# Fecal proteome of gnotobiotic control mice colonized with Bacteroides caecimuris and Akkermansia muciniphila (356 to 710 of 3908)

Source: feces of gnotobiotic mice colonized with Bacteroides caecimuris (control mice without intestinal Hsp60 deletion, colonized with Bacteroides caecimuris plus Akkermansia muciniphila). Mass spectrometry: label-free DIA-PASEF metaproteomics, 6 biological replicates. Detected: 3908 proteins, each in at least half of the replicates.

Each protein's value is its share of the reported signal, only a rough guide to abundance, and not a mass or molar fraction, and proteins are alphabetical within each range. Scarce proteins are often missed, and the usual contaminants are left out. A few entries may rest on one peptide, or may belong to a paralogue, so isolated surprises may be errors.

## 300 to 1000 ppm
• A4V03_00180, Glycosyl hydrolase from Bacteroides caecimuris
• A4V03_00195, Alpha-glucosidase from Bacteroides caecimuris
• A4V03_00455, SusC/RagA family TonB-linked outer membrane protein from Bacteroides caecimuris
• A4V03_00465, SusC/RagA family TonB-linked outer membrane protein from Bacteroides caecimuris
• A4V03_00655, Alkaline phosphatase from Bacteroides caecimuris
• A4V03_00805, Acetyl-CoA synthetase from Bacteroides caecimuris
• A4V03_00820, Aspartate aminotransferase family protein from Bacteroides caecimuris
• A4V03_01020, Uncharacterized protein from Bacteroides caecimuris
• A4V03_01205, DNA helicase RecQ from Bacteroides caecimuris
• A4V03_01270, DUF4843 domain-containing protein from Bacteroides caecimuris
• A4V03_01280, T9SS C-terminal target domain-containing protein from Bacteroides caecimuris
• A4V03_01355, Pseudouridine synthase from Bacteroides caecimuris
• A4V03_01695, DUF4827 domain-containing protein from Bacteroides caecimuris
• A4V03_01700, Phosphoglucosamine mutase from Bacteroides caecimuris
• A4V03_01725, Sugar hydrolase from Bacteroides caecimuris
• A4V03_01735, Alpha-1,2-mannosidase from Bacteroides caecimuris
• A4V03_01875, Outer membrane protein beta-barrel domain-containing protein from Bacteroides caecimuris
• A4V03_01955, DUF349 domain-containing protein from Bacteroides caecimuris
• A4V03_02215, AsmA domain-containing protein from Bacteroides caecimuris
• A4V03_02310, Uncharacterized protein from Bacteroides caecimuris
• A4V03_02525, S9 family peptidase from Bacteroides caecimuris
• A4V03_02535, Plasmid pRiA4b Orf3-like domain-containing protein from Bacteroides caecimuris
• A4V03_02670, Glycosyl hydrolase from Bacteroides caecimuris
• A4V03_02690, Tetratricopeptide repeat protein from Bacteroides caecimuris
• A4V03_02720, DUF4847 domain-containing protein from Bacteroides caecimuris
• A4V03_02855, DUF4270 domain-containing protein from Bacteroides caecimuris
• A4V03_02945, DUF4836 domain-containing protein from Bacteroides caecimuris
• A4V03_02975, DUF5063 domain-containing protein from Bacteroides caecimuris
• A4V03_03170, Peptidylprolyl isomerase from Bacteroides caecimuris
• A4V03_03295, Aminopeptidase from Bacteroides caecimuris
• A4V03_03470, Histone H1 from Bacteroides caecimuris
• A4V03_04225, Uridine phosphorylase from Bacteroides caecimuris
• A4V03_04515, Saccharopine dehydrogenase from Bacteroides caecimuris
• A4V03_05750, Alpha-2-macroglobulin from Bacteroides caecimuris
• A4V03_05820, Thiol:disulfide interchange protein from Bacteroides caecimuris
• A4V03_05960, Dipeptidyl-peptidase from Bacteroides caecimuris
• A4V03_06330, Glucosamine-6-phosphate deaminase from Bacteroides caecimuris
• A4V03_06345, Uncharacterized protein from Bacteroides caecimuris
• A4V03_06440, Nucleoside deaminase from Bacteroides caecimuris
• A4V03_06470, 2-oxoglutarate oxidoreductase from Bacteroides caecimuris
• A4V03_06520, ATPase from Bacteroides caecimuris
• A4V03_06540, Na+/glucose cotransporter from Bacteroides caecimuris
• A4V03_06555, Ig-like domain-containing protein from Bacteroides caecimuris
• A4V03_06560, RagB/SusD family nutrient uptake outer membrane protein from Bacteroides caecimuris
• A4V03_06565, SusC/RagA family protein from Bacteroides caecimuris
• A4V03_06580, non-reducing end alpha-L-arabinofuranosidase from Bacteroides caecimuris
• A4V03_06625, Cell division protein from Bacteroides caecimuris
• A4V03_06880, beta-N-acetylhexosaminidase from Bacteroides caecimuris
• A4V03_07130, Xylanase from Bacteroides caecimuris
• A4V03_07180, Aminopeptidase from Bacteroides caecimuris
• A4V03_08000, Cell surface protein from Bacteroides caecimuris
• A4V03_08010, TonB-dependent receptor from Bacteroides caecimuris
• A4V03_08015, Iron ABC transporter substrate-binding protein from Bacteroides caecimuris
• A4V03_08275, Putative beta-lactamase-inhibitor-like PepSY-like domain-containing protein from Bacteroides caecimuris
• A4V03_08400, Chaperone protein HtpG from Bacteroides caecimuris
• A4V03_08850, Carbohydrate kinase from Bacteroides caecimuris
• A4V03_08950, ribose-phosphate diphosphokinase from Bacteroides caecimuris
• A4V03_09780, Probable transcriptional regulatory protein A4V03_09780 from Bacteroides caecimuris
• A4V03_09860, Uncharacterized protein from Bacteroides caecimuris
• A4V03_09930, Rpn family recombination-promoting nuclease/putative transposase from Bacteroides caecimuris
• A4V03_10050, MFS transporter from Bacteroides caecimuris
• A4V03_10090, Amino acid-binding protein from Bacteroides caecimuris
• A4V03_10135, Carbamoyl phosphate synthase large subunit from Bacteroides caecimuris
• A4V03_10145, Amidophosphoribosyltransferase from Bacteroides caecimuris
• A4V03_10160, Glutamate synthase from Bacteroides caecimuris
• A4V03_10890, dihydrouracil dehydrogenase (NAD(+)) from Bacteroides caecimuris
• A4V03_11145, WGR domain-containing protein from Bacteroides caecimuris
• A4V03_11150, OmpA-like domain-containing protein from Bacteroides caecimuris
• A4V03_11195, OmpA-like domain-containing protein from Bacteroides caecimuris
• A4V03_11215, Tricorn protease homolog from Bacteroides caecimuris
• A4V03_11250, SIMPL domain-containing protein from Bacteroides caecimuris
• A4V03_11455, Ligand-gated channel from Bacteroides caecimuris
• A4V03_11555, Cytidine deaminase from Bacteroides caecimuris
• A4V03_11585, Dipeptidase from Bacteroides caecimuris
• A4V03_11745, Lactoylglutathione lyase from Bacteroides caecimuris
• A4V03_12205, Xylan alpha-1,2-glucuronidase from Bacteroides caecimuris
• A4V03_12250, Rpn family recombination-promoting nuclease/putative transposase from Bacteroides caecimuris
• A4V03_12475, Oxaloacetate decarboxylase from Bacteroides caecimuris
• A4V03_12795, S9 family peptidase from Bacteroides caecimuris
• A4V03_12840, Dihydrofolate reductase from Bacteroides caecimuris
• A4V03_13120, NADP-dependent malic enzyme from Bacteroides caecimuris
• A4V03_13265, Meso-diaminopimelate D-dehydrogenase from Bacteroides caecimuris
• A4V03_13655, methylmalonyl-CoA mutase from Bacteroides caecimuris
• A4V03_13660, Methylmalonyl-CoA mutase small subunit from Bacteroides caecimuris
• A4V03_13720, Tellurite resistance protein TerB from Bacteroides caecimuris
• A4V03_13890, Oxidoreductase from Bacteroides caecimuris
• A4V03_14600, Threonine synthase from Bacteroides caecimuris
• A4V03_14635, DUF4784 domain-containing protein from Bacteroides caecimuris
• A4V03_14845, Alpha-mannosidase from Bacteroides caecimuris
• A4V03_14850, Signal peptide peptidase SppA from Bacteroides caecimuris
• A4V03_14860, Purine nucleoside phosphorylase from Bacteroides caecimuris
• A4V03_15035, Uncharacterized protein from Bacteroides caecimuris
• A4V03_15470, RagB/SusD family nutrient uptake outer membrane protein from Bacteroides caecimuris
• A4V03_15475, SusC/RagA family TonB-linked outer membrane protein from Bacteroides caecimuris
• A4V03_15550, Transporter from Bacteroides caecimuris
• A4V03_15670, Xaa-Pro aminopeptidase from Bacteroides caecimuris
• A4V03_16120, Efflux RND transporter permease subunit from Bacteroides caecimuris
• A4V03_16520, DUF2795 domain-containing protein from Bacteroides caecimuris
• A4V03_16860, SusC/RagA family TonB-linked outer membrane protein from Bacteroides caecimuris
• A4V03_16900, SusC/RagA family protein from Bacteroides caecimuris
• A4V03_16905, RagB/SusD family nutrient uptake outer membrane protein from Bacteroides caecimuris
• A4V03_16940, TonB-dependent receptor from Bacteroides caecimuris
• A4V03_17365, MFS transporter from Bacteroides caecimuris
• A4V03_17580, 3-keto-alpha-glucoside-1,2-lyase/3-keto-2-hydroxy-glucal hydratase domain-containing protein from Bacteroides caecimuris
• A4V03_17585, Oxidoreductase from Bacteroides caecimuris
• A4V03_17600, Arabinan endo-1,5-alpha-L-arabinosidase from Bacteroides caecimuris
• A4V03_17700, Transcriptional regulator from Bacteroides caecimuris
• A4V03_17820, Succinate dehydrogenase/fumarate reductase cytochrome b subunit from Bacteroides caecimuris
• A4V03_17885, MFS transporter from Bacteroides caecimuris
• A4V03_18105, RagB/SusD family nutrient uptake outer membrane protein from Bacteroides caecimuris
• A4V03_18115, Calx-beta domain-containing protein from Bacteroides caecimuris
• A4V03_18295, SusC/RagA family TonB-linked outer membrane protein from Bacteroides caecimuris
• A4V03_18755, SusF/SusE family outer membrane protein from Bacteroides caecimuris
• A4V03_18765, SusC/RagA family TonB-linked outer membrane protein from Bacteroides caecimuris
• A4V03_18865, 4-hydroxy-tetrahydrodipicolinate reductase from Bacteroides caecimuris
• A4V03_18930, RagB/SusD family nutrient uptake outer membrane protein from Bacteroides caecimuris
• A4V03_19035, Carbohydrate-binding domain-containing protein from Bacteroides caecimuris
• A4V03_19240, Nucleotidyl transferase from Bacteroides caecimuris
• A4V03_19470, DUF5723 domain-containing protein from Bacteroides caecimuris
• A4V03_19835, Alpha-mannosidase from Bacteroides caecimuris
• Actb/Actg1, Actin, cytoplasmic 1 from Mus musculus
• Amuc_0281, Histone family protein DNA-binding protein from Akkermansia muciniphila
• Amuc_0468, Transcriptional regulator, DeoR family from Akkermansia muciniphila
• Amuc_0581, Meso-diaminopimelate D-dehydrogenase from Akkermansia muciniphila
• Amuc_0632, Glycosyl transferase family 2 from Akkermansia muciniphila
• Amuc_0799, Pyruvate flavodoxin/ferredoxin oxidoreductase domain protein from Akkermansia muciniphila
• Amuc_0948, N-acetylglucosamine-6-phosphate deacetylase from Akkermansia muciniphila
• Amuc_0971, DNA 3'-5' helicase from Akkermansia muciniphila
• Amuc_0984, 4Fe-4S ferredoxin iron-sulfur binding domain protein from Akkermansia muciniphila
• Amuc_1098, Type II and III secretion system protein from Akkermansia muciniphila
• Amuc_1230, Uncharacterized protein from Akkermansia muciniphila
• Amuc_1252, Glutamine synthetase catalytic region from Akkermansia muciniphila
• Amuc_1253, Glutamate synthase [NADPH] large chain from Akkermansia muciniphila
• Amuc_1310, 17 kDa surface antigen from Akkermansia muciniphila
• Amuc_1321, Alkyl hydroperoxide reductase/ Thiol specific antioxidant/ Mal allergen from Akkermansia muciniphila
• Amuc_1592, Superoxide dismutase from Akkermansia muciniphila
• Amuc_1642, Enoyl-[acyl-carrier-protein] reductase [NADH] from Akkermansia muciniphila
• Amuc_1687, Outer membrane protein beta-barrel domain-containing protein from Akkermansia muciniphila
• Amuc_1722, Outer membrane autotransporter barrel domain protein from Akkermansia muciniphila
• Amuc_1902, NIF system FeS cluster assembly NifU N-terminal domain-containing protein from Akkermansia muciniphila
• Amuc_1922, Putative ferredoxin from Akkermansia muciniphila
• Amuc_2013, O-acetylhomoserine/O-acetylserine sulfhydrylase from Akkermansia muciniphila
• Amuc_2070, Catalase from Akkermansia muciniphila
• Amuc_2116, Alcohol dehydrogenase zinc-binding domain protein from Akkermansia muciniphila
• Anxa1, Annexin A1 from Mus musculus
• Anxa6/Anxa4, Annexin A6 from Mus musculus
• Ap2m1, AP-2 complex subunit mu from Mus musculus
• Aqp1, Aquaporin-1 from Mus musculus
• araD, L-ribulose-5-phosphate 4-epimerase from Bacteroides caecimuris
• argC, N-acetyl-gamma-glutamyl-phosphate reductase from Bacteroides caecimuris
• asd, Aspartate-semialdehyde dehydrogenase from Bacteroides caecimuris
• asnS, Asparagine--tRNA ligase from Bacteroides caecimuris
• aspS, Aspartate--tRNA ligase from Bacteroides caecimuris
• C1qa, Complement C1q subcomponent subunit A from Mus musculus
• Caskin2, Caskin-2 from Mus musculus
• Cdc42bpa, Serine/threonine-protein kinase MRCK alpha from Mus musculus
• Cldn3, Claudin-3 from Mus musculus
• Clrn3, Clarin-3 from Mus musculus
• Cycs, Cytochrome c, somatic from Mus musculus
• dapF, Diaminopimelate epimerase from Bacteroides caecimuris
• Dnm3, Dynamin-3 from Mus musculus
• efp, Elongation factor P from Bacteroides caecimuris
• F11r, Junctional adhesion molecule A from Mus musculus
• fabF, 3-oxoacyl-[acyl-carrier-protein] synthase 2 from Bacteroides caecimuris
• Fabp6, Gastrotropin from Mus musculus
• Fam151a, Protein FAM151A from Mus musculus
• Ftl1, Ferritin light chain 1 from Mus musculus
• gcvT, Aminomethyltransferase from Bacteroides caecimuris
• Ggt1, Glutathione hydrolase 1 proenzyme from Mus musculus
• glyQS, Glycine--tRNA ligase from Bacteroides caecimuris
• gmd, GDP-mannose 4,6-dehydratase from Akkermansia muciniphila
• gpmI, 2,3-bisphosphoglycerate-independent phosphoglycerate mutase from Akkermansia muciniphila
• Gprc5a, Retinoic acid-induced protein 3 from Mus musculus
• H2az1/H2az2/H2ac20/…, Histone H2A.Z from Mus musculus
• H3c1/H3c2, Histone H3.1 from Mus musculus
• hppA, Putative K(+)-stimulated pyrophosphate-energized sodium pump from Akkermansia muciniphila
• infB, Translation initiation factor IF-2 from Bacteroides caecimuris
• Krt19/Krt15/Krt14/…, Keratin, type I cytoskeletal 19 from Mus musculus
• Lamp2, Lysosome-associated membrane glycoprotein 2 from Mus musculus
• leuS, Leucine--tRNA ligase from Bacteroides caecimuris
• Lgals3bp, Galectin-3-binding protein from Mus musculus
• Lgals4, Galectin-4 from Mus musculus
• lipA, Lipoyl synthase from Bacteroides caecimuris
• Lmod3, Leiomodin-3 from Mus musculus
• lpxD, UDP-3-O-acylglucosamine N-acyltransferase from Bacteroides caecimuris
• lysS, Lysine--tRNA ligase from Bacteroides caecimuris
• mce, Methylmalonyl-CoA epimerase from Bacteroides caecimuris
• mdh, Malate dehydrogenase from Akkermansia muciniphila
• metG, Methionine--tRNA ligase from Bacteroides caecimuris
• metK, S-adenosylmethionine synthase from Bacteroides caecimuris
• Mtco2, Cytochrome c oxidase subunit 2 from Mus musculus
• Myo7b, Unconventional myosin-VIIb from Mus musculus
• nfo, Probable endonuclease 4 from Bacteroides caecimuris
• Nod2, Nucleotide-binding oligomerization domain-containing protein 2 from Mus musculus
• nqrE, Na(+)-translocating NADH-quinone reductase subunit E from Bacteroides caecimuris
• Nrip3, Nuclear receptor-interacting protein 3 from Mus musculus
• P01630, Ig kappa chain V-II region 7S34.1 from Mus musculus
• P01638, Ig kappa chain V-V region L6 from Mus musculus
• P01801, Ig heavy chain V-III region J606 from Mus musculus
• P18524, Ig heavy chain V region RF from Mus musculus
• P84750, Ig kappa chain V region Mem5 from Mus musculus
• Pacsin2, Protein kinase C and casein kinase substrate in neurons protein 2 from Mus musculus
• pckG, Phosphoenolpyruvate carboxykinase [GTP] from Akkermansia muciniphila
• pepT, Peptidase T from Bacteroides caecimuris
• pheS, Phenylalanine--tRNA ligase alpha subunit from Bacteroides caecimuris
• Plb1, Phospholipase B1, membrane-associated from Mus musculus
• Pttg1ip, Pituitary tumor-transforming gene 1 protein-interacting protein from Mus musculus
• purA, Adenylosuccinate synthetase from Bacteroides caecimuris
• purC, Phosphoribosylaminoimidazole-succinocarboxamide synthase from Bacteroides caecimuris
• pyk, Pyruvate kinase from Bacteroides caecimuris
• pyrG, CTP synthase from Bacteroides caecimuris
• Reg3b, Regenerating islet-derived protein 3-beta from Mus musculus
• rplC, Large ribosomal subunit protein uL3 from Bacteroides caecimuris
• rplF, Large ribosomal subunit protein uL6 from Bacteroides caecimuris
• rplP, Large ribosomal subunit protein uL16 from Bacteroides caecimuris
• rplR, Large ribosomal subunit protein uL18 from Akkermansia muciniphila
• rpmB, Large ribosomal subunit protein bL28 from Bacteroides caecimuris
• rpmC, Large ribosomal subunit protein uL29 from Bacteroides caecimuris
• rpmE2, Large ribosomal subunit protein bL31B from Bacteroides caecimuris
• rpoB, DNA-directed RNA polymerase subunit beta from Bacteroides caecimuris
• rpoC, DNA-directed RNA polymerase subunit beta' from Akkermansia muciniphila
• rpsC, Small ribosomal subunit protein uS3 from Akkermansia muciniphila
• rpsC, Small ribosomal subunit protein uS3 from Bacteroides caecimuris
• rpsG, Small ribosomal subunit protein uS7 from Bacteroides caecimuris
• rpsM, Small ribosomal subunit protein uS13 from Bacteroides caecimuris
• rpsR, Small ribosomal subunit protein bS18 from Bacteroides caecimuris
• S100a6, Protein S100-A6 from Mus musculus
• Serpina1d, Alpha-1-antitrypsin 1-4 from Mus musculus
• Slc26a3, Chloride anion exchanger from Mus musculus
• Slc39a4, Zinc transporter ZIP4 from Mus musculus
• thrS, Threonine--tRNA ligase from Bacteroides caecimuris
• tig, Trigger factor from Bacteroides caecimuris
• Tkt, Transketolase from Mus musculus
• Tmprss15, Enteropeptidase from Mus musculus
• uxaB, Altronate oxidoreductase from Bacteroides caecimuris
• Vdac2, Non-selective voltage-gated ion channel VDAC2 from Mus musculus
• Vdac3, Non-selective voltage-gated ion channel VDAC3 from Mus musculus
• Vnn1, Pantetheinase from Mus musculus

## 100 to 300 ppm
• A4V03_00430, non-reducing end alpha-L-arabinofuranosidase from Bacteroides caecimuris
• A4V03_00435, Alpha-glucosidase from Bacteroides caecimuris
• A4V03_00960, Uncharacterized protein from Bacteroides caecimuris
• A4V03_01265, RagB/SusD family nutrient uptake outer membrane protein from Bacteroides caecimuris
• A4V03_01300, Thioredoxin domain-containing protein from Bacteroides caecimuris
• A4V03_01325, Carbamoyl phosphate synthase large subunit from Bacteroides caecimuris
• A4V03_01570, DJ-1 family protein from Bacteroides caecimuris
• A4V03_02290, RagB/SusD family nutrient uptake outer membrane protein from Bacteroides caecimuris
• A4V03_02295, SusC/RagA family protein from Bacteroides caecimuris
• A4V03_02575, LemA family protein from Bacteroides caecimuris
• A4V03_02860, starch synthase from Bacteroides caecimuris
• A4V03_04325, Uncharacterized protein from Bacteroides caecimuris
• A4V03_06255, ATP-dependent endonuclease from Bacteroides caecimuris
• A4V03_06605, Phosphohexomutase from Bacteroides caecimuris
• A4V03_06845, RagB/SusD family nutrient uptake outer membrane protein from Bacteroides caecimuris
• A4V03_08270, Uncharacterized protein from Bacteroides caecimuris
• A4V03_08325, ATPase from Bacteroides caecimuris
• A4V03_08385, Uncharacterized protein from Bacteroides caecimuris
• A4V03_08560, Acyltransferase from Bacteroides caecimuris
• A4V03_09155, NAD-dependent dehydratase from Bacteroides caecimuris
• A4V03_09435, 6-bladed beta-propeller from Bacteroides caecimuris
• A4V03_10030, Dipeptidyl-peptidase 5 from Bacteroides caecimuris
• A4V03_10170, Glycerophosphodiester phosphodiesterase from Bacteroides caecimuris
• A4V03_10510, Thiol:disulfide interchange protein from Bacteroides caecimuris
• A4V03_10540, V-type ATP synthase subunit B from Bacteroides caecimuris
• A4V03_10800, Uncharacterized protein from Bacteroides caecimuris
• A4V03_10860, Glutamine--tRNA ligase from Bacteroides caecimuris
• A4V03_10880, DUF4494 domain-containing protein from Bacteroides caecimuris
• A4V03_11535, DUF2807 domain-containing protein from Bacteroides caecimuris
• A4V03_12125, OmpH family outer membrane protein from Bacteroides caecimuris
• A4V03_12440, Glutaconyl-CoA decarboxylase subunit beta from Bacteroides caecimuris
• A4V03_12470, Glutaconyl-CoA decarboxylase subunit beta from Bacteroides caecimuris
• A4V03_13320, Efflux transporter periplasmic adaptor subunit from Bacteroides caecimuris
• A4V03_13815, MCE family protein from Bacteroides caecimuris
• A4V03_14090, Uncharacterized protein from Bacteroides caecimuris
• A4V03_14610, Bifunctional aspartate kinase/homoserine dehydrogenase I from Bacteroides caecimuris
• A4V03_15450, BACON domain-containing protein from Bacteroides caecimuris
• A4V03_16455, Aminopeptidase P family protein from Bacteroides caecimuris
• A4V03_16685, AMP-binding protein from Bacteroides caecimuris
• A4V03_16960, DNA-binding protein from Bacteroides caecimuris
• A4V03_16980, Peptidase M3 from Bacteroides caecimuris
• A4V03_17370, 2-oxoacid:ferredoxin oxidoreductase subunit beta from Bacteroides caecimuris
• A4V03_17695, Peptidyl-prolyl cis-trans isomerase from Bacteroides caecimuris
• A4V03_18595, S9 family peptidase from Bacteroides caecimuris
• A4V03_19040, Acyl-[acyl-carrier-protein]--UDP-N-acetylglucosamine O-acyltransferase from Bacteroides caecimuris
• A4V03_19490, Minor fimbrium subunit Mfa1 C-terminal domain-containing protein from Bacteroides caecimuris
• Ace3/Ace, Angiotensin-converting enzyme-like protein Ace3 from Mus musculus
• ackA, Acetate kinase from Bacteroides caecimuris
• acpP, Acyl carrier protein from Akkermansia muciniphila
• Aldh3a2, Aldehyde dehydrogenase family 3 member A2 from Mus musculus
• Alpg, Alkaline phosphatase, germ cell type from Mus musculus
• Amuc_0017, Glycosyl hydrolase family 109 protein 1 from Akkermansia muciniphila
• Amuc_0147, Thioredoxin domain from Akkermansia muciniphila
• Amuc_0172, Verru_Chthon cassette protein A from Akkermansia muciniphila
• Amuc_0247, 30S ribosomal protein S1 from Akkermansia muciniphila
• Amuc_0372, Glutamate decarboxylase from Akkermansia muciniphila
• Amuc_0576, Peptidase M16 domain protein from Akkermansia muciniphila
• Amuc_0687, Outer membrane autotransporter barrel domain protein from Akkermansia muciniphila
• Amuc_0824, beta-galactosidase from Akkermansia muciniphila
• Amuc_0985, succinate dehydrogenase from Akkermansia muciniphila
• Amuc_0999, Ribosome hibernation promoting factor from Akkermansia muciniphila
• Amuc_1102, Uncharacterized protein from Akkermansia muciniphila
• Amuc_1454, Polymer-forming cytoskeletal protein from Akkermansia muciniphila
• Amuc_1689, Dihydrolipoyl dehydrogenase from Akkermansia muciniphila
• Amuc_1903, GGGtGRT protein from Akkermansia muciniphila
• Amuc_2051, Glutamate dehydrogenase from Akkermansia muciniphila
• argF', N-succinylornithine carbamoyltransferase from Bacteroides caecimuris
• asnA, Aspartate--ammonia ligase from Bacteroides caecimuris
• Blmh, Bleomycin hydrolase from Mus musculus
• Bpifa2, BPI fold-containing family A member 2 from Mus musculus
• Bst1, ADP-ribosyl cyclase/cyclic ADP-ribose hydrolase 2 from Mus musculus
• Calm1/Calm2/Calm3, Calmodulin-1 from Mus musculus
• carA, Carbamoyl phosphate synthase small chain from Bacteroides caecimuris
• Cd63, CD63 antigen from Mus musculus
• Cd82, CD82 antigen from Mus musculus
• Cndp2, Cytosolic non-specific dipeptidase from Mus musculus
• Cox6c, Cytochrome c oxidase subunit 6C from Mus musculus
• Cth, Cystathionine gamma-lyase from Mus musculus
• dnaK, Chaperone protein DnaK from Akkermansia muciniphila
• Eef1a1, Elongation factor 1-alpha 1 from Mus musculus
• Enpp7, Ectonucleotide pyrophosphatase/phosphodiesterase family member 7 from Mus musculus
• gcvP, Glycine dehydrogenase (decarboxylating) from Bacteroides caecimuris
• gltX, Glutamate--tRNA ligase from Bacteroides caecimuris
• gmd, GDP-mannose 4,6-dehydratase from Bacteroides caecimuris
• guaA, GMP synthase [glutamine-hydrolyzing] from Bacteroides caecimuris
• hisF, Imidazole glycerol phosphate synthase subunit HisF from Bacteroides caecimuris
• hpt, Hypoxanthine phosphoribosyltransferase from Bacteroides caecimuris
• Igkv12-41, Immunoglobulin kappa chain variable 12-41 from Mus musculus
• Lctl, Lactase-like protein from Mus musculus
• Ldha, L-lactate dehydrogenase A chain from Mus musculus
• Mal2, Protein MAL2 from Mus musculus
• map, Methionine aminopeptidase from Bacteroides caecimuris
• nagB, Glucosamine-6-phosphate deaminase from Akkermansia muciniphila
• Ncstn, Nicastrin from Mus musculus
• Npc1l1, NPC1-like intracellular cholesterol transporter 1 from Mus musculus
• P01646, Ig kappa chain V-V region HP 123E6 from Mus musculus
• pheT, Phenylalanine--tRNA ligase beta subunit from Bacteroides caecimuris
• Pla2g1b, Phospholipase A2 from Mus musculus
• purE, N5-carboxyaminoimidazole ribonucleotide mutase from Bacteroides caecimuris
• pyrE, Orotate phosphoribosyltransferase from Bacteroides caecimuris
• Rdx, Radixin from Mus musculus
• Rgn, Regucalcin from Mus musculus
• rplN, Large ribosomal subunit protein uL14 from Akkermansia muciniphila
• rplS, Large ribosomal subunit protein bL19 from Akkermansia muciniphila
• rplY, Large ribosomal subunit protein bL25 from Akkermansia muciniphila
• Rps15a, Small ribosomal subunit protein uS8 from Mus musculus
• rpsJ, Small ribosomal subunit protein uS10 from Bacteroides caecimuris
• rpsS, Small ribosomal subunit protein uS19 from Bacteroides caecimuris
• Sema3g, Semaphorin-3G from Mus musculus
• Serpinc1, Antithrombin-III from Mus musculus
• Siae, Sialate O-acetylesterase from Mus musculus
• Susd2, Sushi domain-containing protein 2 from Mus musculus
• Tmigd1, Transmembrane and immunoglobulin domain-containing protein 1 from Mus musculus
• topA, DNA topoisomerase 1 from Bacteroides caecimuris
• Uqcrfs1, Cytochrome b-c1 complex subunit Rieske, mitochondrial from Mus musculus
• Wrnip1, ATPase WRNIP1 from Mus musculus
• yidC, Membrane protein insertase YidC from Bacteroides caecimuris